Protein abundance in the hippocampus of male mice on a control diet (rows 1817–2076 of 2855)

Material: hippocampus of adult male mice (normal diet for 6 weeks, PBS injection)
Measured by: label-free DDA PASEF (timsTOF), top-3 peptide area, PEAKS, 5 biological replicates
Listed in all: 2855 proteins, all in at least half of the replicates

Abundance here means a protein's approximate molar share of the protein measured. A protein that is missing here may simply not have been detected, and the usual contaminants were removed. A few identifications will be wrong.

gene	protein_id	protein_name	share (ppm)	seen_in
Uba2	Q9Z1F9	SUMO-activating enzyme subunit 2	55	5/5
Suclg2	Q9Z2I8	Succinate--CoA ligase [GDP-forming] subunit beta, mitochondrial	55	5/5
Chordc1	Q9D1P4	Cysteine and histidine-rich domain-containing protein 1	55	5/5
Stk39	Q9Z1W9	STE20/SPS1-related proline-alanine-rich protein kinase	54	5/5
Strip1	Q8C079	Striatin-interacting protein 1	54	5/5
Fam162a	Q9D6U8	Protein FAM162A	54	5/5
Eif3d	O70194	Eukaryotic translation initiation factor 3 subunit D	54	5/5
Cmas	Q99KK2	N-acylneuraminate cytidylyltransferase	54	5/5
Akt1	P31750	RAC-alpha serine/threonine-protein kinase	54	5/5
Syne1	Q6ZWR6	Nesprin-1	54	5/5
Relch	Q148V7	RAB11-binding protein RELCH	54	5/5
Vps25	Q9CQ80	Vacuolar protein-sorting-associated protein 25	54	5/5
Rpl10	Q6ZWV3	Large ribosomal subunit protein uL16	54	5/5
Dock9	Q8BIK4	Dedicator of cytokinesis protein 9	54	5/5
Arhgap44	Q5SSM3	Rho GTPase-activating protein 44	54	5/5
Armc6	Q8BNU0	Armadillo repeat-containing protein 6	54	5/5
Ttll12	Q3UDE2	Tubulin--tyrosine ligase-like protein 12	54	5/5
Isoc2a	P85094	Isochorismatase domain-containing protein 2A	54	5/5
Hapln4	Q80WM4	Hyaluronan and proteoglycan link protein 4	53	5/5
Rab4a	P56371	Ras-related protein Rab-4A	53	5/5
Eif3h	Q91WK2	Eukaryotic translation initiation factor 3 subunit H	53	5/5
Agfg1	Q8K2K6	Arf-GAP domain and FG repeat-containing protein 1	53	5/5
Upf1	Q9EPU0	Regulator of nonsense transcripts 1	53	5/5
Pdk1	Q8BFP9	[Pyruvate dehydrogenase (acetyl-transferring)] kinase isozyme 1, mitochondrial	53	5/5
Nit2	Q9JHW2	Omega-amidase NIT2	53	5/5
Calu	O35887	Calumenin	53	5/5
Wdr44	Q6NVE8	WD repeat-containing protein 44	53	5/5
Metap1	Q8BP48	Methionine aminopeptidase 1	53	5/5
Kit	P05532	Mast/stem cell growth factor receptor Kit	53	5/5
Mthfd1l	Q3V3R1	Monofunctional C1-tetrahydrofolate synthase, mitochondrial	53	5/5
Adprs	Q8CG72	ADP-ribosylhydrolase ARH3	53	5/5
Armc10	Q9D0L7	Armadillo repeat-containing protein 10	53	5/5
Dag1	Q62165	Dystroglycan 1	53	5/5
Kifbp	Q6ZPU9	KIF-binding protein	53	5/5
Bcs1l	Q9CZP5	Mitochondrial chaperone BCS1	53	5/5
Ggct	Q9D7X8	Gamma-glutamylcyclotransferase	52	5/5
Nif3l1	Q9EQ80	NIF3-like protein 1	52	5/5
Nop56	Q9D6Z1	Nucleolar protein 56	52	5/5
Psme1	P97371	Proteasome activator complex subunit 1	52	5/5
Ckap4	Q8BMK4	Cytoskeleton-associated protein 4	52	5/5
Mpp1	P70290	55 kDa erythrocyte membrane protein	52	5/5
Acot9	Q9R0X4	Acyl-coenzyme A thioesterase 9, mitochondrial	52	5/5
Rpl26	P61255	Large ribosomal subunit protein uL24	52	5/5
Acss1	Q99NB1	Acetyl-coenzyme A synthetase 2-like, mitochondrial	52	5/5
Cdipt	Q8VDP6	CDP-diacylglycerol--inositol 3-phosphatidyltransferase	52	5/5
Snf8	Q9CZ28	Vacuolar-sorting protein SNF8	51	5/5
Khdrbs3	Q9R226	KH domain-containing, RNA-binding, signal transduction-associated protein 3	51	5/5
Gldc	Q91W43	Glycine dehydrogenase (decarboxylating), mitochondrial	51	5/5
Tom1	O88746	Target of Myb1 membrane trafficking protein	51	5/5
Htt	P42859	Huntingtin	51	5/5
Cpne2	P59108	Copine-2	51	5/5
Mras	O08989	Ras-related protein M-Ras	51	5/5
Lgi3	Q8K406	Leucine-rich repeat LGI family member 3	51	5/5
Rab27b	Q99P58	Ras-related protein Rab-27B	51	5/5
Tnpo2	Q99LG2	Transportin-2	51	5/5
Surf4	Q64310	Surfeit locus protein 4	51	5/5
Sf3b1	Q99NB9	Splicing factor 3B subunit 1	51	5/5
Nup93	Q8BJ71	Nuclear pore complex protein Nup93	50	5/5
Slc44a2	Q8BY89	Choline transporter-like protein 2	50	5/5
Micu3	Q9CTY5	Calcium uptake protein 3, mitochondrial	50	5/5
Sorbs1	Q62417	Sorbin and SH3 domain-containing protein 1	50	5/5
Ppp2r5a	Q6PD03	Serine/threonine-protein phosphatase 2A 56 kDa regulatory subunit alpha isoform	50	5/5
Arfip2	Q8K221	Arfaptin-2	50	5/5
Wdr41	Q3UDP0	WD repeat-containing protein 41	50	5/5
Map2k6	P70236	Dual specificity mitogen-activated protein kinase kinase 6	50	5/5
Slc25a18	Q9DB41	Mitochondrial glutamate carrier 2	50	5/5
Dnajc7	Q9QYI3	DnaJ homolog subfamily C member 7	50	5/5
Mtmr1	Q9Z2C4	Phosphatidylinositol-3-phosphate phosphatase MTMR1	50	5/5
Tmem11	Q8BK08	Transmembrane protein 11, mitochondrial	50	5/5
Pfas	Q5SUR0	Phosphoribosylformylglycinamidine synthase	49	5/5
Ccny	Q8BGU5	Cyclin-Y	49	5/5
Grik2	P39087	Glutamate receptor ionotropic, kainate 2	49	5/5
Shmt2	Q9CZN7	Serine hydroxymethyltransferase, mitochondrial	49	5/5
Cep170b	Q80U49	Centrosomal protein of 170 kDa protein B	49	5/5
Arhgap26	Q6ZQ82	Rho GTPase-activating protein 26	49	5/5
Adss1	P28650	Adenylosuccinate synthetase isozyme 1	49	5/5
Kif3a	P28741	Kinesin-like protein KIF3A	49	5/5
Ndufaf3	Q9JKL4	NADH dehydrogenase [ubiquinone] 1 alpha subcomplex assembly factor 3	49	4/5
Nrp2	O35375	Neuropilin-2	49	5/5
Adcy5	P84309	Adenylate cyclase type 5	49	5/5
Acss2	Q9QXG4	Acetyl-coenzyme A synthetase, cytoplasmic	49	5/5
Praf2	Q9JIG8	PRA1 family protein 2	49	5/5
Slc4a7	Q8BTY2	Sodium bicarbonate cotransporter 3	49	5/5
Fkbp3	Q62446	Peptidyl-prolyl cis-trans isomerase FKBP3	49	5/5
Pycr2	Q922Q4	Pyrroline-5-carboxylate reductase 2	49	5/5
Iars1	Q8BU30	Isoleucine--tRNA ligase, cytoplasmic	49	5/5
Ppp2r5b	Q6PD28	Serine/threonine-protein phosphatase 2A 56 kDa regulatory subunit beta isoform	49	5/5
Hspg2	Q05793	Basement membrane-specific heparan sulfate proteoglycan core protein	49	5/5
Asphd2	Q80VP9	Aspartate beta-hydroxylase domain-containing protein 2	48	5/5
Pam	P97467	Peptidyl-glycine alpha-amidating monooxygenase	48	5/5
Lama5	Q61001	Laminin subunit alpha-5	48	5/5
Rps12	P63323	Small ribosomal subunit protein eS12	48	5/5
Ppm1f	Q8CGA0	Protein phosphatase 1F	48	5/5
Eftud2	O08810	116 kDa U5 small nuclear ribonucleoprotein component	48	5/5
RO60	O08848	RNA-binding protein Ro60	48	5/5
Gtf2i	Q9ESZ8	General transcription factor II-I	48	5/5
Tpr	F6ZDS4	Nucleoprotein TPR	48	5/5
Tnfaip8l3	Q3TBL6	Tumor necrosis factor alpha-induced protein 8-like protein 3	48	5/5
Gcdh	Q60759	Glutaryl-CoA dehydrogenase, mitochondrial	48	5/5
Eif4g2	Q62448	Eukaryotic translation initiation factor 4 gamma 2	48	5/5
Snx5	Q9D8U8	Sorting nexin-5	48	5/5
Flnc	Q8VHX6	Filamin-C	47	5/5
Sccpdh	Q8R127	Saccharopine dehydrogenase-like oxidoreductase	47	5/5
Ubap2l	Q80X50	Ubiquitin-associated protein 2-like	47	5/5
Gmppa	Q922H4	Mannose-1-phosphate guanylyltransferase regulatory subunit alpha	47	5/5
Letmd1	Q924L1	LETM1 domain-containing protein 1	47	5/5
Gba2	Q69ZF3	Non-lysosomal glucosylceramidase	47	5/5
Btf3l4	Q9CQH7	Transcription factor BTF3 homolog 4	47	5/5
Ube2k	P61087	Ubiquitin-conjugating enzyme E2 K	47	5/5
Nop58	Q6DFW4	Nucleolar protein 58	47	5/5
Nos1	Q9Z0J4	Nitric oxide synthase 1	47	5/5
Ube2v2	Q9D2M8	Ubiquitin-conjugating enzyme E2 variant 2	47	4/5
Ppt1	O88531	Palmitoyl-protein thioesterase 1	47	5/5
Armc8	Q9DBR3	Armadillo repeat-containing protein 8	47	5/5
Mfsd4a	Q6PDC8	Major facilitator superfamily domain-containing protein 4A	47	5/5
Myg1	Q9JK81	MYG1 exonuclease	47	5/5
Capn5	O08688	Calpain-5	47	5/5
Pitrm1	Q8K411	Presequence protease, mitochondrial	46	5/5
Me2	Q99KE1	NAD-dependent malic enzyme, mitochondrial	46	5/5
Denr	Q9CQJ6	Density-regulated protein	46	5/5
Elfn2	Q68FM6	Protein phosphatase 1 regulatory subunit 29	46	5/5
Slc9a1	Q61165	Sodium/hydrogen exchanger 1	46	5/5
Tanc2	A2A690	Protein TANC2	46	5/5
Cdc42bpb	Q7TT50	Serine/threonine-protein kinase MRCK beta	46	5/5
Pdcd10	Q8VE70	Programmed cell death protein 10	46	5/5
Hnmt	Q91VF2	Histamine N-methyltransferase	46	5/5
Specc1	Q5SXY1	Cytospin-B	46	5/5
Camkk2	Q8C078	Calcium/calmodulin-dependent protein kinase kinase 2	46	5/5
Srrt	Q99MR6	Serrate RNA effector molecule homolog	46	5/5
Snx6	Q6P8X1	Sorting nexin-6	46	5/5
Asah1	Q9WV54	Acid ceramidase	46	5/5
Bcl2l13	P59017	Bcl-2-like protein 13	46	5/5
Eif4h	Q9WUK2	Eukaryotic translation initiation factor 4H	45	5/5
Camsap2	Q8C1B1	Calmodulin-regulated spectrin-associated protein 2	45	5/5
Rps23	P62267	Small ribosomal subunit protein uS12	45	5/5
Ist1	Q9CX00	IST1 homolog	45	5/5
Gnpda2	Q9CRC9	Glucosamine-6-phosphate deaminase 2	45	5/5
Ppm1b	P36993	Protein phosphatase 1B	45	5/5
Mical3	Q8CJ19	[F-actin]-monooxygenase MICAL3	44	5/5
Cnr1	P47746	Cannabinoid receptor 1	44	5/5
Sord	Q64442	Sorbitol dehydrogenase	44	5/5
Tenm2	Q9WTS5	Teneurin-2	44	5/5
Acadvl	P50544	Very long-chain specific acyl-CoA dehydrogenase, mitochondrial	44	5/5
Scfd1	Q8BRF7	Sec1 family domain-containing protein 1	44	5/5
Stmn1	P54227	Stathmin	44	5/5
Rpl35a	O55142	Large ribosomal subunit protein eL33	44	5/5
Ubxn1	Q922Y1	UBX domain-containing protein 1	44	5/5
Cnn3	Q9DAW9	Calponin-3	44	5/5
Rab22a	P35285	Ras-related protein Rab-22A	44	5/5
Mccc2	Q3ULD5	Methylcrotonoyl-CoA carboxylase beta chain, mitochondrial	44	5/5
Bles03	Q8VD62	UPF0696 protein C11orf68 homolog	44	5/5
Gabrb1	P50571	Gamma-aminobutyric acid receptor subunit beta-1	44	5/5
Psmd8	Q9CX56	26S proteasome non-ATPase regulatory subunit 8	44	5/5
Syt2	P46097	Synaptotagmin-2	44	5/5
Hsdl2	Q2TPA8	Hydroxysteroid dehydrogenase-like protein 2	44	5/5
Dazap1	Q9JII5	DAZ-associated protein 1	44	5/5
Lmtk3	Q5XJV6	Serine/threonine-protein kinase LMTK3	44	5/5
Fam120c	Q8C3F2	Constitutive coactivator of PPAR-gamma-like protein 2	44	5/5
Cbr4	Q91VT4	3-oxoacyl-[acyl-carrier-protein] reductase	44	5/5
Ppp1r12a	Q9DBR7	Protein phosphatase 1 regulatory subunit 12A	44	5/5
Sh3gl3	Q62421	Endophilin-A3	44	5/5
Prodh	Q9WU79	Proline dehydrogenase 1, mitochondrial	44	5/5
Mmut	P16332	Methylmalonyl-CoA mutase, mitochondrial	44	5/5
Flna	Q8BTM8	Filamin-A	44	5/5
Syt3	O35681	Synaptotagmin-3	44	5/5
Acad8	Q9D7B6	Isobutyryl-CoA dehydrogenase, mitochondrial	44	5/5
Chtop	Q9CY57	Chromatin target of PRMT1 protein	43	5/5
Begain	Q68EF6	Brain-enriched guanylate kinase-associated protein	43	5/5
Slc25a25	A2ASZ8	Mitochondrial adenyl nucleotide antiporter SLC25A25	43	5/5
Sparcl1	P70663	SPARC-like protein 1	43	5/5
Hcn2	O88703	Potassium/sodium hyperpolarization-activated cyclic nucleotide-gated channel 2	43	5/5
Dpp8	Q80YA7	Dipeptidyl peptidase 8	43	5/5
Lrrc59	Q922Q8	Leucine-rich repeat-containing protein 59	43	5/5
Zmpste24	Q80W54	CAAX prenyl protease 1 homolog	43	5/5
Hmgcl	P38060	Hydroxymethylglutaryl-CoA lyase, mitochondrial	43	5/5
Sec61b	Q9CQS8	Protein transport protein Sec61 subunit beta	43	5/5
Cul4a	Q3TCH7	Cullin-4A	43	5/5
Lrrc4b	P0C192	Leucine-rich repeat-containing protein 4B	43	5/5
Chl1	P70232	Neural cell adhesion molecule L1-like protein	42	5/5
Myo1d	Q5SYD0	Unconventional myosin-Id	42	5/5
Cul2	Q9D4H8	Cullin-2	42	5/5
Gspt1	Q8R050	Eukaryotic peptide chain release factor GTP-binding subunit ERF3A	42	5/5
Ablim1	Q8K4G5	Actin-binding LIM protein 1	42	5/5
Hdac2	P70288	Histone deacetylase 2	42	5/5
Tmx1	Q8VBT0	Thioredoxin-related transmembrane protein 1	42	5/5
Setd3	Q91WC0	Actin-histidine N-methyltransferase	42	5/5
Ccsap	Q8QZT2	Centriole, cilia and spindle-associated protein	42	5/5
Iqsec3	Q3TES0	IQ motif and SEC7 domain-containing protein 3	42	5/5
Nudt21	Q9CQF3	Cleavage and polyadenylation specificity factor subunit 5	42	5/5
Ajm1	A2AJA9	Apical junction component 1 homolog	42	5/5
Shisa7	Q8C3Q5	Protein shisa-7	41	5/5
Dnm2	P39054	Dynamin-2	41	5/5
Cdh11	P55288	Cadherin-11	41	5/5
Clmn	Q8C5W0	Calmin	41	5/5
Flad1	Q8R123	FAD synthase	41	5/5
Mark3	Q03141	MAP/microtubule affinity-regulating kinase 3	41	5/5
Srsf5	O35326	Serine/arginine-rich splicing factor 5	41	5/5
Tsnax	Q9QZE7	Translin-associated protein X	41	5/5
Eif4a3	Q91VC3	Eukaryotic initiation factor 4A-III	41	5/5
Mlf2	Q99KX1	Myeloid leukemia factor 2	41	5/5
Clstn1	Q9EPL2	Calsyntenin-1	41	5/5
Tfrc	Q62351	Transferrin receptor protein 1	41	5/5
Erp44	Q9D1Q6	Endoplasmic reticulum resident protein 44	41	5/5
Map2k2	Q63932	Dual specificity mitogen-activated protein kinase kinase 2	41	5/5
Arhgap35	Q91YM2	Rho GTPase-activating protein 35	41	5/5
Slc38a3	Q9DCP2	Sodium-coupled neutral amino acid transporter 3	41	5/5
Rbfox1	Q9JJ43	RNA binding protein fox-1 homolog 1	41	5/5
Kcnj3	P63250	G protein-activated inward rectifier potassium channel 1	41	5/5
Stx16	Q8BVI5	Syntaxin-16	41	5/5
Atp5pf	P97450	ATP synthase peripheral stalk subunit F6, mitochondrial	41	5/5
Afg3l2	Q8JZQ2	Mitochondrial inner membrane m-AAA protease component AFG3L2	41	5/5
Gga3	Q8BMI3	ADP-ribosylation factor-binding protein GGA3	41	5/5
Kgd4	Q9CQX8	Alpha-ketoglutarate dehydrogenase component 4	40	5/5
Asl	Q91YI0	Argininosuccinate lyase	40	5/5
Tnik	P83510	Traf2 and NCK-interacting protein kinase	40	5/5
Brk1	Q91VR8	Protein BRICK1	40	5/5
Pcdhga4	Q91XY4	Protocadherin gamma-A4	40	5/5
Acsl1	P41216	Long-chain-fatty-acid--CoA ligase 1	40	5/5
Sel1l	Q9Z2G6	Protein sel-1 homolog 1	40	5/5
M6pr	P24668	Cation-dependent mannose-6-phosphate receptor	40	5/5
Rap2c	Q8BU31	Ras-related protein Rap-2c	40	5/5
Slc27a1	Q60714	Long-chain fatty acid transport protein 1	40	5/5
Pgam2	O70250	Phosphoglycerate mutase 2	40	5/5
Adprh	P54923	ADP-ribosylhydrolase ARH1	40	5/5
Sbds	P70122	Ribosome maturation protein SBDS	40	5/5
Sirt5	Q8K2C6	NAD-dependent protein deacylase sirtuin-5, mitochondrial	40	5/5
Aspa	Q8R3P0	Aspartoacylase	40	5/5
Vps16	Q920Q4	Vacuolar protein sorting-associated protein 16 homolog	39	5/5
Aip	O08915	AH receptor-interacting protein	39	5/5
Prmt5	Q8CIG8	Protein arginine N-methyltransferase 5	39	5/5
Micu1	Q8VCX5	Calcium uptake protein 1, mitochondrial	39	5/5
Adgrb1	Q3UHD1	Adhesion G protein-coupled receptor B1	39	5/5
Jam3	Q9D8B7	Junctional adhesion molecule C	39	5/5
Fah	P35505	Fumarylacetoacetase	39	4/5
Txnrd1	Q9JMH6	Thioredoxin reductase 1, cytoplasmic	39	5/5
Llgl1	Q80Y17	Lethal(2) giant larvae protein homolog 1	39	5/5
Sipa1l3	G3X9J0	Signal-induced proliferation-associated 1-like protein 3	39	5/5
Cd34	Q64314	Hematopoietic progenitor cell antigen CD34	39	5/5
Sarm1	Q6PDS3	NAD(+) hydrolase SARM1	39	5/5
Bckdhb	Q6P3A8	2-oxoisovalerate dehydrogenase subunit beta, mitochondrial	39	5/5
Cryl1	Q99KP3	Lambda-crystallin homolog	39	5/5
Pgm3	Q9CYR6	Phosphoacetylglucosamine mutase	39	5/5
Adsl	P54822	Adenylosuccinate lyase	39	5/5
Plcl2	Q8K394	Inactive phospholipase C-like protein 2	39	5/5
Pik3r4	Q8VD65	Phosphoinositide 3-kinase regulatory subunit 4	39	5/5
Fkbp4	P30416	Peptidyl-prolyl cis-trans isomerase FKBP4	39	5/5
Cryzl2	Q3UNZ8	Quinone oxidoreductase-like protein 2	38	5/5
Gyg1	Q9R062	Glycogenin-1	38	5/5
Reep2	Q8VCD6	Receptor expression-enhancing protein 2	38	5/5
Psmd14	O35593	26S proteasome non-ATPase regulatory subunit 14	38	5/5
Ktn1	Q61595	Kinectin	38	5/5
Ttc39c	Q8VE09	Tetratricopeptide repeat protein 39C	38	5/5
Rasa3	Q60790	Ras GTPase-activating protein 3	38	5/5
Araf	P04627	Serine/threonine-protein kinase A-Raf	38	5/5
Slc30a9	Q5IRJ6	Proton-coupled zinc antiporter SLC30A9, mitochondrial	38	5/5
Vwa5a	Q99KC8	von Willebrand factor A domain-containing protein 5A	38	5/5
Marchf5	Q3KNM2	E3 ubiquitin-protein ligase MARCHF5	38	5/5
Preb	Q9WUQ2	Guanine nucleotide-exchange factor SEC12	38	5/5
Alad	P10518	Delta-aminolevulinic acid dehydratase	38	5/5
Syt12	Q920N7	Synaptotagmin-12	38	5/5